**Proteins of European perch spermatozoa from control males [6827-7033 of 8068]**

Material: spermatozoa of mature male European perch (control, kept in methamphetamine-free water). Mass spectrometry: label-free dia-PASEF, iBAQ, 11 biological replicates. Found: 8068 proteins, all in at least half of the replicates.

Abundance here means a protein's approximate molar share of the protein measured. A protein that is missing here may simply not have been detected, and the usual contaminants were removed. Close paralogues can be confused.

rank	gene	protein	abundance (ppm)	detected in
6827	EPR50_G00085470	PDZ domain-containing protein	1.9	7/11
6828	PFLUV_G00203760	Ubiquitin carboxyl-terminal hydrolase	1.9	6/11
6829	PFLUV_G00145280	Oxysterol-binding protein	1.9	7/11
6830	EPR50_G00045090	FHA domain-containing protein	1.9	8/11
6831	EPR50_G00161740	PH domain-containing protein	1.9	10/11
6832	PFLUV_G00125460	NF-kappa-B-repressing factor	1.9	7/11
6833	PFLUV_G00029500	C2H2-type domain-containing protein	1.9	8/11
6834	PFLUV_G00114500	Myb-like, SWIRM and MPN domain-containing protein 1	1.9	6/11
6835	PFLUV_G00127490	Arf-GAP with Rho-GAP domain, ANK repeat and PH domain-containing protein 3	1.9	11/11
6836	EPR50_G00120900	Anion exchange protein	1.9	6/11
6837	PFLUV_G00211290	Mitogen-activated protein kinase-binding protein 1-like	1.9	11/11
6838	PFLUV_G00136570	Collagen IV NC1 domain-containing protein	1.9	11/11
6839	PFLUV_G00265630	[histone H3]-trimethyl-L-lysine(4) demethylase	1.9	10/11
6840	PFLUV_G00017210	non-specific serine/threonine protein kinase	1.9	6/11
6841	EPR50_G00081930	Inositol 1,4,5-trisphosphate receptor	1.9	10/11
6842	PFLUV_G00182070	Vesicle-fusing ATPase	1.9	8/11
6843	PFLUV_G00220880	Small ribosomal subunit protein uS5m	1.9	6/11
6844	PFLUV_G00270920	E3 ubiquitin-protein ligase TRIM32	1.9	7/11
6845	EPR50_G00020560	Coiled-coil domain-containing protein 40	1.9	6/11
6846	PFLUV_G00235340	Collagen	1.9	11/11
6847	PFLUV_G00006440	Structure-specific endonuclease subunit SLX4	1.9	10/11
6848	EPR50_G00068240	C2H2-type domain-containing protein	1.9	8/11
6849	EPR50_G00055500	C2H2-type domain-containing protein	1.9	11/11
6850	PFLUV_G00063740	ABC transporter domain-containing protein	1.9	8/11
6851	PFLUV_G00174230	Lethal giant larvae homologue 2 domain-containing protein	1.9	8/11
6852	PFLUV_G00199010	Histone-lysine N-methyltransferase	1.9	10/11
6853	EPR50_G00090320	SAM domain-containing protein	1.9	9/11
6854	EPR50_G00074570	Bromodomain and PHD finger containing, 1	1.9	7/11
6855	PFLUV_G00049290	folate gamma-glutamyl hydrolase	1.9	6/11
6856	PFLUV_G00172900	ubiquitinyl hydrolase 1	1.9	7/11
6857	PFLUV_G00115510	PDZ domain-containing protein	1.9	11/11
6858	EPR50_G00122320	Integrin beta	1.9	8/11
6859	PFLUV_G00097200	Otogelin-like protein	1.9	11/11
6860	PFLUV_G00246940	Non-specific protein-tyrosine kinase	1.9	9/11
6861	PFLUV_G00096160	DNA-directed RNA polymerase subunit beta	1.9	8/11
6862	PFLUV_G00121930	Ras-GEF domain-containing protein	1.9	6/11
6863	EPR50_G00231500	FIP-RBD domain-containing protein	1.9	8/11
6864	EPR50_G00232060	PNPLA domain-containing protein	1.9	7/11
6865	PFLUV_G00033970	Intersectin-2	1.9	9/11
6866	PFLUV_G00139060	protein kinase C	1.9	7/11
6867	PFLUV_G00223610	Non-specific protein-tyrosine kinase	1.9	11/11
6868	EPR50_G00183890	Kinesin motor domain-containing protein	1.9	8/11
6869	EPR50_G00090800	Unconventional myosin-IXa-like	1.9	10/11
6870	EPR50_G00032180	ABC transporter domain-containing protein	1.9	7/11
6871	EPR50_G00115210	adenylate cyclase	1.9	6/11
6872	EPR50_G00044300	ribonuclease H	1.9	8/11
6873	PFLUV_G00014540	Ras and Rab interactor 2	1.9	7/11
6874	PFLUV_G00235990	Ig-like domain-containing protein	1.9	6/11
6875	PFLUV_G00253790	Aryl hydrocarbon receptor repressor	1.9	6/11
6876	PFLUV_G00040030	Rho-GAP domain-containing protein	1.9	11/11
6877	PFLUV_G00009250	Nuclear condensin complex subunit 3 C-terminal domain-containing protein	1.9	8/11
6878	PFLUV_G00010930	C2H2-type domain-containing protein	1.9	9/11
6879	PFLUV_G00120700	NF-kappa-B essential modulator NEMO CC2-LZ domain-containing protein	1.9	6/11
6880	PFLUV_G00025510	Contactin-5	1.9	9/11
6881	EPR50_G00237990	Sema domain-containing protein	1.9	10/11
6882	PFLUV_G00078590	DDB1- and CUL4-associated factor 13	1.9	7/11
6883	PFLUV_G00132000	MACPF domain-containing protein	1.9	6/11
6884	PFLUV_G00216340	Uncharacterized protein	1.9	11/11
6885	PFLUV_G00056280	Collagen IV NC1 domain-containing protein	1.9	6/11
6886	EPR50_G00149360	C2H2-type domain-containing protein	1.9	6/11
6887	EPR50_G00000080	Aminopeptidase	1.9	10/11
6888	PFLUV_G00182860	Protein TANC2-like	1.9	10/11
6889	PFLUV_G00168430	Matrin-type domain-containing protein	1.9	11/11
6890	PFLUV_G00229490	CNH domain-containing protein	1.9	9/11
6891	PFLUV_G00201520	Uncharacterized protein	1.9	10/11
6892	PFLUV_G00188160	Zw10 kinetochore protein	1.9	6/11
6893	EPR50_G00090890	Inositol hexakisphosphate and diphosphoinositol-pentakisphosphate kinase	1.9	7/11
6894	PFLUV_G00116460	Hyaluronan-mediated motility receptor C-terminal domain-containing protein	1.9	7/11
6895	PFLUV_G00072640	GPAT/DHAPAT C-terminal domain-containing protein	1.9	6/11
6896	PFLUV_G00099660	Calponin-homology (CH) domain-containing protein	1.9	11/11
6897	PFLUV_G00054360	Sema domain-containing protein	1.8	9/11
6898	PFLUV_G00017080	Thyroglobulin type-1 domain-containing protein	1.8	6/11
6899	PFLUV_G00142270	Thrombospondin-like N-terminal domain-containing protein	1.8	8/11
6900	PFLUV_G00195420	Non-specific serine/threonine protein kinase	1.8	8/11
6901	EPR50_G00079950	Phosphatidylinositol-3,4,5-trisphosphate-dependent Rac exchange factor 1	1.8	9/11
6902	PFLUV_G00262860	C2H2-type domain-containing protein	1.8	9/11
6903	PFLUV_G00160180	DNA helicase	1.8	11/11
6904	PFLUV_G00236850	Trafficking protein particle complex subunit 12	1.8	6/11
6905	PFLUV_G00115710	Gamma-tubulin complex component	1.8	10/11
6906	EPR50_G00204600	Reticulon	1.8	6/11
6907	EPR50_G00124990	Anoctamin	1.8	7/11
6908	EPR50_G00023310	Ras-GAP domain-containing protein	1.8	10/11
6909	PFLUV_G00021230	Cytoplasmic dynein 2 heavy chain 1	1.8	11/11
6910	EPR50_G00200280	Ankyrin-2	1.8	10/11
6911	PFLUV_G00266600	DNA 3-5 helicase	1.8	6/11
6912	PFLUV_G00030370	Angiotensin-converting enzyme	1.8	6/11
6913	EPR50_G00237080	Rho-GAP domain-containing protein	1.8	6/11
6914	PFLUV_G00094380	Protection of telomeres protein 1	1.8	6/11
6915	EPR50_G00218680	Cation-transporting P-type ATPase C-terminal domain-containing protein	1.8	8/11
6916	PFLUV_G00224180	Thrombospondin-like N-terminal domain-containing protein	1.8	7/11
6917	PFLUV_G00195780	SAM domain-containing protein	1.8	6/11
6918	PFLUV_G00110320	Unconventional myosin-IXb	1.8	11/11
6919	EPR50_G00001970	RRM domain-containing protein	1.8	6/11
6920	PFLUV_G00164100	[histone H3]-trimethyl-L-lysine(27) demethylase	1.8	9/11
6921	PFLUV_G00162640	SPIN-DOC-like zinc-finger domain-containing protein	1.8	8/11
6922	EPR50_G00179220	IF rod domain-containing protein	1.8	6/11
6923	EPR50_G00084700	SAM domain-containing protein	1.8	9/11
6924	PFLUV_G00176290	Lysosomal alpha-glucosidase	1.8	8/11
6925	PFLUV_G00063360	Ig-like domain-containing protein	1.8	9/11
6926	PFLUV_G00137790	PDZ domain-containing protein	1.8	9/11
6927	EPR50_G00062930	DNA helicase	1.8	10/11
6928	EPR50_G00086490	Sema domain-containing protein	1.8	10/11
6929	EPR50_G00141850	Polypeptide N-acetylgalactosaminyltransferase	1.8	6/11
6930	PFLUV_G00034730	Myosin motor domain-containing protein	1.8	7/11
6931	EPR50_G00180070	Ryanodine receptor 2	1.8	11/11
6932	EPR50_G00195410	RNase NYN domain-containing protein	1.8	8/11
6933	PFLUV_G00139100	C2H2-type domain-containing protein	1.8	9/11
6934	PFLUV_G00092280	Methanethiol oxidase	1.8	6/11
6935	PFLUV_G00072150	C2H2-type domain-containing protein	1.8	6/11
6936	EPR50_G00053510	Cyclin-G-associated kinase	1.8	8/11
6937	EPR50_G00166970	Transcription factor IIIC 90kDa subunit N-terminal domain-containing protein	1.8	7/11
6938	PFLUV_G00006810	ABC transporter domain-containing protein	1.8	11/11
6939	EPR50_G00118120	Rap guanine nucleotide exchange factor 4	1.8	6/11
6940	EPR50_G00161320	DUF4683 domain-containing protein	1.8	8/11
6941	PFLUV_G00030620	Lymphocyte antigen 75	1.8	10/11
6942	PFLUV_G00004280	Axin-1	1.8	7/11
6943	EPR50_G00106450	MAP7 domain-containing protein 3	1.8	8/11
6944	EPR50_G00109010	Gamma-aminobutyric acid receptor subunit beta-2	1.8	6/11
6945	EPR50_G00058840	UDENN domain-containing protein	1.8	10/11
6946	PFLUV_G00158360	SH3 domain-containing protein	1.8	6/11
6947	PFLUV_G00131770	Myosin motor domain-containing protein	1.8	9/11
6948	PFLUV_G00137500	Splicing factor Cactin	1.8	8/11
6949	EPR50_G00208510	Uncharacterized protein	1.8	8/11
6950	PFLUV_G00128460	Laminin IV type A domain-containing protein	1.8	8/11
6951	PFLUV_G00110290	DH domain-containing protein	1.8	8/11
6952	PFLUV_G00244160	DUF4211 domain-containing protein	1.8	8/11
6953	PFLUV_G00185190	Uncharacterized protein	1.8	8/11
6954	EPR50_G00238780	Serine/threonine-protein kinase 11-interacting protein	1.8	8/11
6955	EPR50_G00207490	SAM and SH3 domain-containing protein 1	1.8	8/11
6956	EPR50_G00064690	Nibrin	1.8	6/11
6957	PFLUV_G00165920	Dishevelled segment polarity protein 2	1.8	7/11
6958	PFLUV_G00064830	SWIM-type domain-containing protein	1.8	7/11
6959	EPR50_G00119320	Receptor-type tyrosine-protein phosphatase-like N	1.8	8/11
6960	PFLUV_G00276510	MAGUK p55 subfamily member 4	1.8	7/11
6961	PFLUV_G00172710	Cysteine protease	1.8	6/11
6962	PFLUV_G00201390	C2 domain-containing protein	1.8	8/11
6963	PFLUV_G00055250	[histone H3]-trimethyl-L-lysine(4) demethylase	1.8	11/11
6964	PFLUV_G00066380	tRNA (uracil(54)-C(5))-methyltransferase	1.8	7/11
6965	EPR50_G00186240	Uncharacterized protein	1.8	9/11
6966	EPR50_G00043670	Death-inducer obliterator 1	1.8	9/11
6967	PFLUV_G00260110	Uncharacterized protein	1.8	11/11
6968	EPR50_G00126240	DUF4685 domain-containing protein	1.8	6/11
6969	PFLUV_G00024280	BEACH domain-containing protein	1.8	9/11
6970	PFLUV_G00147710	ubiquitinyl hydrolase 1	1.8	7/11
6971	EPR50_G00046140	tRNA (uracil(54)-C(5))-methyltransferase	1.8	7/11
6972	PFLUV_G00239370	ABC transporter domain-containing protein	1.8	9/11
6973	PFLUV_G00144780	peptidylprolyl isomerase	1.8	6/11
6974	PFLUV_G00192820	Calponin-homology (CH) domain-containing protein	1.8	9/11
6975	PFLUV_G00264510	non-specific serine/threonine protein kinase	1.8	8/11
6976	EPR50_G00167550	Laminin G domain-containing protein	1.8	11/11
6977	PFLUV_G00173160	PHD-type domain-containing protein	1.8	11/11
6978	PFLUV_G00137180	Transcriptional repressor p66 coiled-coil MBD2-interaction domain-containing protein	1.8	6/11
6979	EPR50_G00170920	Microtubule-associated protein 1B	1.8	11/11
6980	PFLUV_G00131310	LIM zinc-binding domain-containing protein	1.8	8/11
6981	PFLUV_G00264950	Hyaluronidase	1.8	6/11
6982	EPR50_G00055830	G-protein coupled receptors family 2 profile 2 domain-containing protein	1.8	11/11
6983	PFLUV_G00036320	Ras GTPase-activating-like protein IQGAP1	1.8	7/11
6984	EPR50_G00050930	Calponin-homology (CH) domain-containing protein	1.8	7/11
6985	EPR50_G00088020	Hermansky-Pudlak syndrome 5 protein homolog	1.8	7/11
6986	PFLUV_G00092690	protein-tyrosine-phosphatase	1.8	8/11
6987	PFLUV_G00268390	Integrase catalytic domain-containing protein	1.8	9/11
6988	PFLUV_G00095270	Pleckstrin homology domain-containing family A member 7-like	1.8	9/11
6989	PFLUV_G00006270	Adhesion G protein-coupled receptor L1-like	1.8	11/11
6990	PFLUV_G00214430	Vitellogenin domain-containing protein	1.8	10/11
6991	PFLUV_G00130330	C2H2-type domain-containing protein	1.8	6/11
6992	PFLUV_G00127360	Diacylglycerol kinase	1.8	6/11
6993	EPR50_G00098840	Histone deacetylase interacting domain-containing protein	1.8	7/11
6994	EPR50_G00101520	VWFA domain-containing protein	1.8	7/11
6995	PFLUV_G00060640	Protein-glutamine gamma-glutamyltransferase 2	1.8	6/11
6996	EPR50_G00006350	Uncharacterized protein	1.8	7/11
6997	EPR50_G00191960	Collagen alpha-1(XII) chain	1.8	7/11
6998	EPR50_G00088650	Rab-GAP TBC domain-containing protein	1.8	8/11
6999	EPR50_G00044280	E3 ubiquitin-protein ligase PDZRN3	1.8	8/11
7000	PFLUV_G00214060	Fibronectin type-III domain-containing protein	1.8	9/11
7001	EPR50_G00049930	Aminopeptidase	1.8	6/11
7002	EPR50_G00197570	SET domain-containing protein	1.8	7/11
7003	EPR50_G00243610	Myb/SANT-like DNA-binding domain-containing protein	1.8	6/11
7004	PFLUV_G00253370	PDZ domain-containing protein	1.8	7/11
7005	EPR50_G00190270	FH2 domain-containing protein	1.8	7/11
7006	EPR50_G00029070	Chordin	1.7	7/11
7007	PFLUV_G00188110	Myb-binding protein 1A	1.7	10/11
7008	PFLUV_G00230160	EF-hand domain-containing protein	1.7	8/11
7009	EPR50_G00087100	FYVE, RhoGEF and PH domain-containing protein 6	1.7	10/11
7010	PFLUV_G00191380	Cadherin domain-containing protein	1.7	11/11
7011	EPR50_G00197100	ZP domain-containing protein	1.7	6/11
7012	EPR50_G00048250	non-specific serine/threonine protein kinase	1.7	6/11
7013	EPR50_G00238740	Striated muscle preferentially expressed protein kinase-like	1.7	10/11
7014	PFLUV_G00011080	Uncharacterized protein	1.7	7/11
7015	PFLUV_G00049200	Protein-glutamine gamma-glutamyltransferase 2	1.7	6/11
7016	PFLUV_G00150840	Titin-like	1.7	11/11
7017	PFLUV_G00251840	Rho guanine nucleotide exchange factor 4	1.7	11/11
7018	EPR50_G00060400	Nonsense-mediated mRNA decay factor	1.7	8/11
7019	EPR50_G00223120	Catenin delta-2	1.7	8/11
7020	PFLUV_G00181410	Myosin-11	1.7	11/11
7021	PFLUV_G00245410	Uncharacterized protein	1.7	6/11
7022	EPR50_G00026860	Tyrosine-protein kinase BAZ1B	1.7	9/11
7023	EPR50_G00239040	DH domain-containing protein	1.7	7/11
7024	EPR50_G00088610	Ubiquitin carboxyl-terminal hydrolase	1.7	7/11
7025	PFLUV_G00240140	Helicase ATP-binding domain-containing protein	1.7	11/11
7026	PFLUV_G00143240	VPS9 domain-containing protein	1.7	8/11
7027	PFLUV_G00057030	Polyadenylate-binding protein	1.7	7/11
7028	PFLUV_G00057510	1-phosphatidylinositol 4,5-bisphosphate phosphodiesterase gamma	1.7	7/11
7029	EPR50_G00054410	Cytoskeleton-associated protein 2 C-terminal domain-containing protein	1.7	8/11
7030	PFLUV_G00055110	Syntaphilin a	1.7	6/11
7031	EPR50_G00208390	Papilin	1.7	9/11
7032	EPR50_G00001200	Tr-type G domain-containing protein	1.7	8/11
7033	EPR50_G00166330	SOWAHA-C winged helix-turn-helix domain-containing protein	1.7	9/11